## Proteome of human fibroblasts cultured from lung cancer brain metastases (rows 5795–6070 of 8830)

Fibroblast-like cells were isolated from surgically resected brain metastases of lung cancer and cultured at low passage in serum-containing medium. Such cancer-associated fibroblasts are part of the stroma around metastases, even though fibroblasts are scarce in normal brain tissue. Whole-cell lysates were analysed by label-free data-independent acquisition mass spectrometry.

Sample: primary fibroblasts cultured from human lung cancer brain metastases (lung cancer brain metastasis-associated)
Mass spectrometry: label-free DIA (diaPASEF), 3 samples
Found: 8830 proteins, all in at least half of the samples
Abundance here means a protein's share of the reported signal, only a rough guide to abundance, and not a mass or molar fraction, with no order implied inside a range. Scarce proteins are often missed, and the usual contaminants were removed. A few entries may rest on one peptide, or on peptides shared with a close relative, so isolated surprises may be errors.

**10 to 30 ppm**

| Gene | Protein name |
| --- | --- |
| ABCA2 | ATP-binding cassette sub-family A member 2 |
| ABCA3 | Phospholipid-transporting ATPase ABCA3 |
| ABCD1 | ATP-binding cassette sub-family D member 1 |
| ABI3BP | Target of Nesh-SH3 |
| ABL1 | Tyrosine-protein kinase ABL1 |
| ABLIM2 | Actin-binding LIM protein 2 |
| AFDN | Afadin |
| AK6 | Adenylate kinase isoenzyme 6 |
| AMFR | E3 ubiquitin-protein ligase AMFR |
| ANGPTL2 | Angiopoietin-related protein 2 |
| AP1G2 | AP-1 complex subunit gamma-like 2 |
| ARHGAP6 | Rho GTPase-activating protein 6 |
| ARHGEF10L | Rho guanine nucleotide exchange factor 10-like protein |
| ARHGEF28 | Rho guanine nucleotide exchange factor 28 |
| ARL5A | ADP-ribosylation factor-like protein 5A |
| ARL6 | ADP-ribosylation factor-like protein 6 |
| ARLN | Sarcoplasmic/endoplasmic reticulum calcium ATPase regulator ARLN |
| ARMCX4 | Armadillo repeat-containing X-linked protein 4 |
| ATP8B2 | Phospholipid-transporting ATPase ID |
| BLTP3A | Bridge-like lipid transfer protein family member 3A |
| BORCS7 | BLOC-1-related complex subunit 7 |
| BRAF | Serine/threonine-protein kinase B-raf |
| BRAT1 | Integrator complex assembly factor BRAT1 |
| C16orf89 | UPF0764 protein C16orf89 |
| C18orf32 | UPF0729 protein C18orf32 |
| C19orf12 | Protein C19orf12 |
| C1orf122 | Uncharacterized protein C1orf122 |
| C1orf43 | Protein C1orf43 |
| C6orf120 | UPF0669 protein C6orf120 |
| CASP6 | Caspase-6 |
| CBLL1 | E3 ubiquitin-protein ligase Hakai |
| CBX1 | Chromobox protein homolog 1 |
| CCDC97 | Coiled-coil domain-containing protein 97 |
| CCDC9B | Coiled-coil domain-containing protein 9B |
| CD4 | T-cell surface glycoprotein CD4 |
| CD40 | Tumor necrosis factor receptor superfamily member 5 |
| CDKAL1 | Threonylcarbamoyladenosine tRNA methylthiotransferase |
| CEND1 | Cell cycle exit and neuronal differentiation protein 1 |
| CENPB | Major centromere autoantigen B |
| CEP170B | Centrosomal protein of 170 kDa protein B |
| CERS5 | Ceramide synthase 5 |
| CERS6 | Ceramide synthase 6 |
| CFAP298 | Cilia- and flagella-associated protein 298 |
| CHAMP1 | Chromosome alignment-maintaining phosphoprotein 1 |
| CHDH | Choline dehydrogenase, mitochondrial |
| CHKA | Choline kinase alpha |
| CIC | Protein capicua homolog |
| CIP2A | Protein CIP2A |
| CIT | Citron Rho-interacting kinase |
| CLCN6 | H(+)/Cl(-) exchange transporter 6 |
| CLDND1 | Claudin domain-containing protein 1 |
| CLEC3B | Tetranectin |
| CLIP3 | CAP-Gly domain-containing linker protein 3 |
| CMC2 | COX assembly mitochondrial protein 2 homolog |
| CNST | Consortin |
| CNTLN | Centlein |
| COIL | Coilin |
| COQ3 | Ubiquinone biosynthesis O-methyltransferase, mitochondrial |
| COQ9 | Ubiquinone biosynthesis protein COQ9, mitochondrial |
| CPA4 | Carboxypeptidase A4 |
| CPTP | Ceramide-1-phosphate transfer protein |
| CRLF3 | Cytokine receptor-like factor 3 |
| CUEDC1 | CUE domain-containing protein 1 |
| CUTC | Copper homeostasis protein cutC homolog |
| CWC27 | Spliceosome-associated protein CWC27 homolog |
| D2HGDH | D-2-hydroxyglutarate dehydrogenase, mitochondrial |
| DCUN1D4 | DCN1-like protein 4 |
| DDX53 | Probable ATP-dependent RNA helicase DDX53 |
| DENND1A | DENN domain-containing protein 1A |
| DENND2A | DENN domain-containing protein 2A |
| DGUOK | Deoxyguanosine kinase, mitochondrial |
| DIP2C | Disco-interacting protein 2 homolog C |
| DMAC2 | Distal membrane-arm assembly complex protein 2 |
| DNAH3 | Dynein axonemal heavy chain 3 |
| DNMT1 | DNA (cytosine-5)-methyltransferase 1 |
| DNTTIP2 | Deoxynucleotidyltransferase terminal-interacting protein 2 |
| DOLK | Dolichol kinase |
| DSTYK | Dual serine/threonine and tyrosine protein kinase |
| DYNC2I2 | Cytoplasmic dynein 2 intermediate chain 2 |
| DYRK1A | Dual specificity tyrosine-phosphorylation-regulated kinase 1A |
| EIF1AD | Probable RNA-binding protein EIF1AD |
| EIF5A2 | Eukaryotic translation initiation factor 5A-2 |
| ENPP5 | Ectonucleotide pyrophosphatase/phosphodiesterase family member 5 |
| EXTL2 | Exostosin-like 2 |
| FAM118B | Protein FAM118B |
| FAT4 | Protocadherin Fat 4 |
| FBXO17 | F-box only protein 17 |
| FBXO38 | F-box only protein 38 |
| FBXW8 | F-box/WD repeat-containing protein 8 |
| FDX1 | Adrenodoxin, mitochondrial |
| FNBP1L | Formin-binding protein 1-like |
| FRG1 | Protein FRG1 |
| FRMD5 | FERM domain-containing protein 5 |
| FRZB | Secreted frizzled-related protein 3 |
| FZD6 | Frizzled-6 |
| GAB1 | GRB2-associated-binding protein 1 |
| GALC | Galactocerebrosidase |
| GATB | Glutamyl-tRNA(Gln) amidotransferase subunit B, mitochondrial |
| GATC | Glutamyl-tRNA(Gln) amidotransferase subunit C, mitochondrial |
| GDPGP1 | GDP-D-glucose phosphorylase 1 |
| GET1 | Guided entry of tail-anchored proteins factor 1 |
| GGT1 | Glutathione hydrolase 1 proenzyme |
| GNB5 | Guanine nucleotide-binding protein subunit beta-5 |
| GNPTG | N-acetylglucosamine-1-phosphotransferase subunit gamma |
| GSKIP | GSK3B-interacting protein |
| GTF2A2 | Transcription initiation factor IIA subunit 2 |
| GTPBP6 | Putative GTP-binding protein 6 |
| HDAC3 | Histone deacetylase 3 |
| HECTD4 | Probable E3 ubiquitin-protein ligase HECTD4 |
| HSD17B2 | 17-beta-hydroxysteroid dehydrogenase type 2 |
| IFT56 | Intraflagellar transport protein 56 |
| IGF1R | Insulin-like growth factor 1 receptor |
| IKBKE | Inhibitor of nuclear factor kappa-B kinase subunit epsilon |
| INPP5F | Phosphatidylinositide phosphatase SAC2 |
| INTS10 | Integrator complex subunit 10 |
| IQSEC2 | IQ motif and SEC7 domain-containing protein 2 |
| IRF2BP1 | Interferon regulatory factor 2-binding protein 1 |
| ITGA4 | Integrin alpha-4 |
| ITIH5 | Inter-alpha-trypsin inhibitor heavy chain H5 |
| ITPRID2 | Protein ITPRID2 |
| JAK2 | Tyrosine-protein kinase JAK2 |
| JAM2 | Junctional adhesion molecule B |
| JCAD | Junctional cadherin 5-associated protein |
| KCTD10 | BTB/POZ domain-containing adapter for CUL3-mediated RhoA degradation protein 3 |
| KDELR1 | ER lumen protein-retaining receptor 1 |
| KLHL42 | Kelch-like protein 42 |
| KXD1 | KxDL motif-containing protein 1 |
| LAMC3 | Laminin subunit gamma-3 |
| LBR | Delta(14)-sterol reductase LBR |
| LEO1 | RNA polymerase-associated protein LEO1 |
| LGR5 | Leucine-rich repeat-containing G-protein coupled receptor 5 |
| LRP4 | Low-density lipoprotein receptor-related protein 4 |
| LRRC20 | Leucine-rich repeat-containing protein 20 |
| LRRC8C | Volume-regulated anion channel subunit LRRC8C |
| LSM14B | Protein LSM14 homolog B |
| MAD2L1BP | MAD2L1-binding protein |
| MAP2K7 | Dual specificity mitogen-activated protein kinase kinase 7 |
| MBOAT2 | Membrane-bound glycerophospholipid O-acyltransferase 2 |
| MCM3AP | Germinal-center associated nuclear protein |
| MCUR1 | Mitochondrial calcium uniporter regulator 1 |
| MED12 | Mediator of RNA polymerase II transcription subunit 12 |
| METTL14 | N(6)-adenosine-methyltransferase non-catalytic subunit METTL14 |
| MGAT4C | Alpha-1,3-mannosyl-glycoprotein 4-beta-N-acetylglucosaminyltransferase C |
| MLYCD | Malonyl-CoA decarboxylase, mitochondrial |
| MMP24OS | Protein MMP24OS |
| MON1A | Vacuolar fusion protein MON1 homolog A |
| MORC3 | MORC family CW-type zinc finger protein 3 |
| MPP2 | MAGUK p55 subfamily member 2 |
| MPPE1 | Metallophosphoesterase 1 |
| MR1 | Major histocompatibility complex class I-related protein 1 |
| MRPL32 | Large ribosomal subunit protein bL32m |
| MRPL48 | Large ribosomal subunit protein mL48 |
| MSH6 | DNA mismatch repair protein Msh6 |
| N4BP1 | NEDD4-binding protein 1 |
| NACC1 | Nucleus accumbens-associated protein 1 |
| NAP1L5 | Nucleosome assembly protein 1-like 5 |
| NCKAP5L | Nck-associated protein 5-like |
| NDEL1 | Nuclear distribution protein nudE-like 1 |
| NDUFAF1 | Complex I intermediate-associated protein 30, mitochondrial |
| NDUFAF5 | Arginine-hydroxylase NDUFAF5, mitochondrial |
| NFAT5 | Nuclear factor of activated T-cells 5 |
| NFXL1 | NF-X1-type zinc finger protein NFXL1 |
| NHEJ1 | Non-homologous end-joining factor 1 |
| NME7 | Nucleoside diphosphate kinase homolog 7 |
| NOP10 | H/ACA ribonucleoprotein complex subunit 3 |
| NPRL2 | GATOR1 complex protein NPRL2 |
| NRM | Nurim |
| NTRK3 | NT-3 growth factor receptor |
| NUDT14 | Uridine diphosphate glucose pyrophosphatase NUDT14 |
| OGFOD3 | 2-oxoglutarate and iron-dependent oxygenase domain-containing protein 3 |
| OLFML2A | Olfactomedin-like protein 2A |
| OLFML3 | Olfactomedin-like protein 3 |
| ORC3 | Origin recognition complex subunit 3 |
| OSCP1 | Protein OSCP1 |
| P3H2 | Prolyl 3-hydroxylase 2 |
| PADI2 | Protein-arginine deiminase type-2 |
| PANK2 | Pantothenate kinase 2, mitochondrial |
| PARD6G | Partitioning defective 6 homolog gamma |
| PCMTD2 | Protein-L-isoaspartate O-methyltransferase domain-containing protein 2 |
| PDF | Peptide deformylase, mitochondrial |
| PDK2 | [Pyruvate dehydrogenase (acetyl-transferring)] kinase isozyme 2, mitochondrial |
| PDK3 | [Pyruvate dehydrogenase (acetyl-transferring)] kinase isozyme 3, mitochondrial |
| PEX1 | Peroxisomal ATPase PEX1 |
| PEX26 | Peroxisome assembly protein 26 |
| PFKFB3 | 6-phosphofructo-2-kinase/fructose-2,6-bisphosphatase 3 |
| PGBD3 | PiggyBac transposable element-derived protein 3 |
| PHAX | Phosphorylated adapter RNA export protein |
| PHC3 | Polyhomeotic-like protein 3 |
| PIN4 | Peptidyl-prolyl cis-trans isomerase NIMA-interacting 4 |
| PLCG2 | 1-phosphatidylinositol 4,5-bisphosphate phosphodiesterase gamma-2 |
| PLEKHA1 | Pleckstrin homology domain-containing family A member 1 |
| POLR1A | DNA-directed RNA polymerase I subunit RPA1 |
| POLR1F | DNA-directed RNA polymerase I subunit RPA43 |
| POMP | Proteasome maturation protein |
| PPDPF | Pancreatic progenitor cell differentiation and proliferation factor |
| PPT2 | Lysosomal thioesterase PPT2 |
| PRKG2 | cGMP-dependent protein kinase 2 |
| PRXL2C | Peroxiredoxin-like 2C |
| PTPN14 | Tyrosine-protein phosphatase non-receptor type 14 |
| PTX3 | Pentraxin-related protein PTX3 |
| QRSL1 | Glutamyl-tRNA(Gln) amidotransferase subunit A, mitochondrial |
| QTRT2 | Queuine tRNA-ribosyltransferase accessory subunit 2 |
| RAB11FIP2 | Rab11 family-interacting protein 2 |
| RABL2A/RABL2B | Rab-like protein 2A |
| RALBP1 | RalA-binding protein 1 |
| RALGAPA2 | Ral GTPase-activating protein subunit alpha-2 |
| RB1 | Retinoblastoma-associated protein |
| RBBP5 | Retinoblastoma-binding protein 5 |
| RFC2 | Replication factor C subunit 2 |
| RFC3 | Replication factor C subunit 3 |
| RFTN2 | Raftlin-2 |
| RNF123 | E3 ubiquitin-protein ligase RNF123 |
| RNF149 | E3 ubiquitin-protein ligase RNF149 |
| RNF41 | E3 ubiquitin-protein ligase NRDP1 |
| RRP7A | Ribosomal RNA-processing protein 7 homolog A |
| RWDD4 | RWD domain-containing protein 4 |
| SCAF11 | Protein SCAF11 |
| SELENON | Selenoprotein N |
| SEPHS2 | Selenide, water dikinase 2 |
| SETD1A | Histone-lysine N-methyltransferase SETD1A |
| SGIP1 | SH3-containing GRB2-like protein 3-interacting protein 1 |
| SGPP1 | Sphingosine-1-phosphate phosphatase 1 |
| SH2B1 | SH2B adapter protein 1 |
| SLC1A3 | Excitatory amino acid transporter 1 |
| SLC25A16 | Solute carrier family 25 member 16 |
| SLC25A25 | Mitochondrial adenyl nucleotide antiporter SLC25A25 |
| SLC25A52 | Mitochondrial nicotinamide adenine dinucleotide transporter SLC25A52 |
| SLC2A11 | Solute carrier family 2, facilitated glucose transporter member 11 |
| SLC30A6 | Zinc transporter 6 |
| SLC35B1 | Solute carrier family 35 member B1 |
| SLC39A14 | Metal cation symporter ZIP14 |
| SLC8B1 | Mitochondrial sodium/calcium exchanger protein |
| SMG6 | Telomerase-binding protein EST1A |
| SNX14 | Sorting nexin-14 |
| SNX7 | Sorting nexin-7 |
| SPHK1 | Sphingosine kinase 1 |
| SPRED1 | Sprouty-related, EVH1 domain-containing protein 1 |
| SPTLC3 | Serine palmitoyltransferase 3 |
| STX17 | Syntaxin-17 |
| SVEP1 | Sushi, von Willebrand factor type A, EGF and pentraxin domain-containing protein 1 |
| SVIP | Small VCP/p97-interacting protein |
| TAB2 | TGF-beta-activated kinase 1 and MAP3K7-binding protein 2 |
| TBC1D8B | TBC1 domain family member 8B |
| TFPI | Tissue factor pathway inhibitor |
| THOC5 | THO complex subunit 5 |
| TIMM29 | Mitochondrial import inner membrane translocase subunit Tim29 |
| TIMM8B | Mitochondrial import inner membrane translocase subunit Tim8 B |
| TMEM248 | Transmembrane protein 248 |
| TMEM51 | Transmembrane protein 51 |
| TMEM68 | DGAT1/2-independent enzyme synthesizing storage lipids |
| TNFAIP8 | Tumor necrosis factor alpha-induced protein 8 |
| TNIP1 | TNFAIP3-interacting protein 1 |
| TNRC6B | Trinucleotide repeat-containing gene 6B protein |
| TOM1L1 | TOM1-like protein 1 |
| TPK1 | Thiamine pyrophosphokinase 1 |
| TRIM33 | E3 ubiquitin-protein ligase TRIM33 |
| TRMT2A | tRNA (uracil-5-)-methyltransferase homolog A |
| TSEN15 | tRNA-splicing endonuclease subunit Sen15 |
| TTC39C | Tetratricopeptide repeat protein 39C |
| TTC7A | Tetratricopeptide repeat protein 7A |
| TULP3 | Tubby-related protein 3 |
| UHRF2 | E3 ubiquitin-protein ligase UHRF2 |
| UNC79 | Protein unc-79 homolog |
| URB2 | Unhealthy ribosome biogenesis protein 2 homolog |
| USP34 | Ubiquitin carboxyl-terminal hydrolase 34 |
| UTP20 | Small subunit processome component 20 homolog |
| WDFY2 | WD repeat and FYVE domain-containing protein 2 |
| WDR45 | WD repeat domain phosphoinositide-interacting protein 4 |
| WDR70 | WD repeat-containing protein 70 |
| WDR75 | WD repeat-containing protein 75 |
| WWC3 | Protein WWC3 |
| ZDHHC13 | Palmitoyltransferase ZDHHC13 |
| ZFP36L1 | mRNA decay activator protein ZFP36L1 |
| ZMIZ1 | Zinc finger MIZ domain-containing protein 1 |
| ZNF324 | Zinc finger protein 324A |
| ZNF579 | Zinc finger protein 579 |